Dolichyl-diphosphooligosaccharide--protein glycosyltransferase subunit KCP2 (KRTCAP2) in Homo sapiens

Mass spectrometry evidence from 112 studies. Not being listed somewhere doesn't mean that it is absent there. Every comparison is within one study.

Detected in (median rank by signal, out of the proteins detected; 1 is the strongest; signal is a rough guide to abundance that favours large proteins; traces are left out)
IMR-90 cells	#530 of 7500 (1 study)
PSN1 cells	#660 of 8900 (1 study)
exocrine pancreas	#980 of 6700 (1 study)
hepatic stellate cells	#1000 of 6400 (1 study)
fibroblasts	#990 of 4700 (2 studies, 870 to 1100)
liver sinusoidal endothelial cells	#1300 of 6800 (1 study)
SW1463 cells	#1700 of 8600 (1 study)
KM12 cells	#1600 of 6700 (1 study)
bile duct	#1300 of 4600 (1 study)
AC16 cells	#1600 of 6500 (2 studies, 1400 to 1800)
dermal fibroblasts	#1700 of 6100 (4 studies, 700 to 3500)
sperm	#1800 of 5000 (3 studies, 1600 to 2700)
HUVEC	#2200 of 6800 (2 studies, 1600 to 2800)
cerebral organoids	#2400 of 7200 (2 studies, 2100 to 2700)
DLD-1 cells	#2800 of 9300 (2 studies, 1400 to 4200)
liver	#2100 of 5200 (8 studies, middle half 1700 to 2700)
primary hepatocytes	#1800 of 3800 (2 studies, 1100 to 2500)
HT-29 cells	#2900 of 9400 (2 studies, 2100 to 3700)
iPSC-derived neurons	#2700 of 8100 (3 studies, 1900 to 4000)
MV4-11 cells	#2800 of 8100 (2 studies, 2200 to 3400)
articular chondrocytes	#2700 of 7200 (1 study)
neural stem cells	#3000 of 8400 (2 studies, 1500 to 4500)
MCF10A cells	#3100 of 8300 (2 studies, 2500 to 3800)
pancreatic islets	#2900 of 6900 (1 study)
22Rv1 cells	#2700 of 6000 (3 studies, 1300 to 4100)
HCT116 cells	#3300 of 7200 (3 studies, 2300 to 4000)
HepG2 cells	#3400 of 7400 (10 studies, middle half 2100 to 4200)
Panc-1 cells	#3300 of 6600 (3 studies, 3000 to 5900)
U251 cells	#3000 of 5200 (1 study)
MDA-MB-231 cells	#3600 of 7000 (2 studies, 1800 to 5300)
carotid atherosclerotic plaque	#2900 of 4400 (1 study)
HL-60 cells	#3300 of 5700 (1 study)
HEK293 cells	#3800 of 7300 (5 studies, 1500 to 6000)
monocyte-derived macrophages	#3600 of 6300 (2 studies, 3200 to 3900)
T-REx-293 cells	#3300 of 5200 (1 study)
K562 cells	#4000 of 7500 (4 studies, 2900 to 5300)
granulosa cells	#3100 of 4600 (1 study)
A375 cells	#3900 of 6700 (2 studies, 3400 to 4400)
NCI-H2030 cells	#3400 of 5000 (1 study)
PC-3 cells	#4000 of 6600 (2 studies, 3500 to 4400)
A549-ACE2 cells	#3600 of 5100 (1 study)

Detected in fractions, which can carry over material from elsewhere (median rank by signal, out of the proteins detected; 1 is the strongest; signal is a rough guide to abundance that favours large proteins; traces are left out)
P493-6 cells, membranes	#210 of 2700 (1 study)
IMR-90 cells, insoluble fraction	#380 of 7300 (1 study)
IMR-90 cells, soluble fraction	#400 of 7100 (1 study)
SK-N-BE(2)-C cells, plasma membrane	#360 of 4900 (1 study)
NB-EBC1 cells, plasma membrane	#470 of 5000 (1 study)
neuroblastoma xenograft, plasma membrane	#490 of 4300 (1 study)
SK-N-AS cells, plasma membrane	#520 of 4400 (1 study)
Kelly cells, plasma membrane	#560 of 3400 (1 study)
NLF cells, plasma membrane	#630 of 4300 (1 study)
NGP cells, plasma membrane	#760 of 5500 (1 study)
IMR-5 cells, plasma membrane	#710 of 4500 (1 study)
SH-SY5Y cells, plasma membrane	#720 of 4600 (1 study)
NBL-S cells, plasma membrane	#1300 of 4800 (1 study)

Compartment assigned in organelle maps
endoplasmic reticulum membrane	HEK293 cells
endoplasmic reticulum, including peroxisome	NCI-H322 cells
endoplasmic reticulum	HEK293 cells

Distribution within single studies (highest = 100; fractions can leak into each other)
BT-549 cells 100, HCC1569 cells 79, HCC1937 cells 66, HCC1187 cells 59, down to MCF7 cells 43
hepatocytes 100, hepatic stellate cells 28, liver sinusoidal endothelial cells 17, Kupffer cells 16
PLC/PRF/5 cells 100, Hep3B cells 71, HepG2 cells 65, HuH-6 cells 56, down to HLE cells 20
fractions of MDA-MB-231 cells: motile vesicles 100, blebbisomes 63, large extracellular vesicles 51, small extracellular vesicles 3

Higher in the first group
human A549 lung carcinoma cells | cisplatin vs dimethylformamide vehicle | 1.6x (n=5)
human bone marrow-derived mesenchymal stromal cells expanded in culture | adipogenic differentiation (14 days) vs undifferentiated | 2.2x (n=5)
human neural stem cells differentiated in culture for 14 days vs human neural stem cells in culture | 14 days of differentiation (PBS) vs undifferentiated | 1.7x (n=3)
human HMC3 microglial cells | narciclasine (24 h) vs DMSO | 2.3x (n=3)
human HMC3 microglial cells | Torin2 (24 h) vs DMSO | 2x (n=3)
NP-40-insoluble fraction of human IMR90 lung fibroblasts | replicative senescent vs proliferative | 1.7x (n=4)
NP-40-insoluble fraction of human IMR90 lung fibroblasts | replicative senescent vs proliferative, both ATP-supplemented | 1.5x (n=4)
proliferative early-passage human IMR90 lung fibroblasts | Inflachromene (5 days) vs untreated | 1.7x (n=3)
proliferative early-passage human IMR90 lung fibroblasts | DMAG-17 (3 days) vs untreated | 1.6x (n=3)
human hiPSC-derived Ngn2-induced neurons vs human hiPSCs | Ngn2-induced neurons (18 days) vs hiPSCs | 6.9x (n=2)
H9 human embryonic stem cells differentiating into induced neurons by NGN2 induction | day 2 vs day 0 of neuronal differentiation | 1.3x (n=2)
day-12 induced neurons derived from human H9 embryonic stem cells | Torin vs untreated, in quintuple ER-phagy receptor knockout | 1.4x (n=3)
human induced pluripotent stem cells differentiated into keratinocytes in culture | passage 0 vs day 17 of differentiation | 1.5x (n=5)
human iPSC-derived (KOLF2.1J) neurons differentiated for 21 days | HSV-1 (MOI 0.1, 5 days) vs mock infection | 1.6x (n=3)
human iPSC-derived (KOLF2.1J) neurons differentiated for 21 days | HSV-1 (MOI 1, 5 days) vs mock infection | 2x (n=3)
human Ff-I01 iPSCs differentiated into hepatocyte-like cells in 2D culture | day 4 of differentiation vs day 0 iPSCs | 4.1x (n=2)
human Ff-I01 iPSCs differentiated into hepatocyte-like cells in 2D culture | day 7 of differentiation vs day 0 iPSCs | 2.9x (n=3)
human Ff-I01 iPSCs differentiated into hepatocyte-like cells in 2D culture | day 9 of differentiation vs day 0 iPSCs | 2.4x (n=3)
human Ff-I01 iPSCs differentiated into hepatocyte-like cells in 2D culture | day 11 of differentiation vs day 0 iPSCs | 3.6x (n=3); this study has 2 more such comparisons
lung tissue of non-small cell lung cancer patients | lung tumor vs normal tumor-adjacent tissue | 2.9x (n=25)
human OCI-Ly18 diffuse large B cell lymphoma cells | DOT1L inhibitor plus EZH2 inhibitor vs DMSO | 1.9x (n=4)
human PaTu-8902 pancreatic cancer cells | 5 uM brequinar (7 days) vs DMSO | 1.3x (n=3)
in vitro differentiated human SGBS adipocytes | 10 µM TBBPA vs DMSO (4 days) | 1.6x (n=4)
in vitro differentiated human SGBS adipocytes | 10 µM TBBPA vs DMSO (8 days) | 2.7x (n=4)
in vitro differentiated human SGBS adipocytes | 10 µM TCBPA vs DMSO (8 days) | 2.2x (n=4)
human SW1222 colorectal cancer cells | hypoxia vs normoxia, both at pH 6.4 | 1.8x (n=3)

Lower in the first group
human EW-7 Ewing sarcoma cells with doxycycline-inducible EWSR1-FLI1 shRNA | doxycycline-induced EWSR1-FLI1 knockdown vs untreated | 1.6x (n=3)
human HCC827 lung adenocarcinoma cells | gefitinib-resistant HCC827/GR vs parental HCC827 | 2x (n=3)
lysosomes purified from human HEK293T cells | LYSET knockout vs wild type | 1.7x (n=3)
human KOLF2.1J iPSCs differentiated into neurons in culture | day 28 of neuronal differentiation vs undifferentiated iPSCs | 2.2x (n=5)
human LNCaP prostate cancer cells vs human RWPE-1 benign prostate epithelial cells | LNCaP prostate cancer cells vs benign RWPE-1 cells, both in MEM | 1.5x (n=3)
human SH-SY5Y neuroblastoma cells | differentiated vs undifferentiated, wild type | 2.7x (n=3)
human umbilical vein endothelial cells (HUVEC) cultured under flow or static conditions | laminar shear stress vs static | 2.7x (n=4)
human umbilical vein endothelial cells (HUVEC) cultured under flow or static conditions | laminar vs oscillatory shear stress | 3x (n=4)

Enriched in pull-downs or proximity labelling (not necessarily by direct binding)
anti-FLAG pull-downs from human AC16 cardiomyocytes | FLAG-PLIN5 pull-down vs FLAG-β-Gal pull-down | 6.7x (n=3)
anti-FLAG pull-downs from human AC16 cardiomyocytes | FLAG-PLIN5(Δ461-463) pull-down vs FLAG-β-Gal pull-down | 3.9x (n=3)
antibody-guided proximity-labeling pull-downs from human HEK293T cells | anti-TOMM20 antibody vs control IgG | 5.2x (n=3)
anti-myc pull-downs from human HEK293T cells | EMC1-myc (Bpa variants) pull-down vs empty vector control | quantified only in EMC1-myc Bpa (n=4)
streptavidin pull-downs of biotinylated proteins from human MRC-5/hTERT lung fibroblasts expressing TurboID fusions | STAT1-TurboID vs TurboID-GFP, no IFN-α2 | 3.3x (n=3)
streptavidin pull-downs of biotinylated proteins from human MRC-5/hTERT lung fibroblasts expressing TurboID fusions | STAT1-TurboID vs TurboID-GFP, both with IFN-α2 for 20 min | 2.9x (n=3)

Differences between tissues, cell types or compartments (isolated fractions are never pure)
Homo sapiens CD4+ T cells | membrane/organelle fraction vs cytosol, resting cells | 5.9x higher (n=3)
Homo sapiens | hepatic stellate cells vs hepatocytes | 3.3x lower (n=3)
Homo sapiens | HepG2 cells vs PH5CH hepatocytes | 2.2x higher (n=3)
Homo sapiens | liver sinusoidal endothelial cells vs hepatocytes | 5.9x lower (n=3)
extracellular vesicles from human MDA-MB-231 breast cancer cells | MoVes vs small EVs | 31x higher (n=3)
human neural stem cells | nucleus vs cytosol | 1.9x higher (n=4)
Homo sapiens | ductal organoids vs exocrine tissue | quantified only in Ductal organoids (n=2)
Homo sapiens | islets vs exocrine tissue, non-pregnant | 4.1x lower (n=6)

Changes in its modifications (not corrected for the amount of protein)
T124 phosphorylation (Q8N6L1): human A549 cells | HBSS starvation (1 h) vs fed DMEM | 1.7x lower (n=6)
T124 phosphorylation (Q8N6L1): human NCI-H358 lung cancer cells | MRTX1257 (24 h) vs DMSO | 1.7x lower (n=4)
T124 phosphorylation (Q8N6L1): human MIA PaCa-2 pancreatic cancer cells | MRTX1257 (24 h) vs DMSO | 2.5x lower (n=4)
T124 phosphorylation (Q8N6L1): human PANC-1 pancreatic carcinoma cells | vvDD-IL2 vaccinia virus infection vs mock | 1.8x lower (n=4)
T124 phosphorylation (Q8N6L1): human RPE1 epithelial cells | DYRK1B-SFB overexpression (doxycycline, 36 h) vs DYRK1B control line | 1.8x lower (n=2)
T124 phosphorylation (Q8N6L1): human RPE-1 retinal pigment epithelial cells | DYRK1A(WT)-SFB overexpression vs parental | 2.6x lower (n=4)
T124 phosphorylation (Q8N6L1): human RPE-1 retinal pigment epithelial cells | kinase-dead DYRK1A(K188R)-SFB vs wild-type DYRK1A-SFB overexpression | 2.6x higher (n=4)
T124 phosphorylation (Q8N6L1): human SW837 colorectal cancer cells | MRTX1257 (72 h) vs DMSO | 1.8x lower (n=4)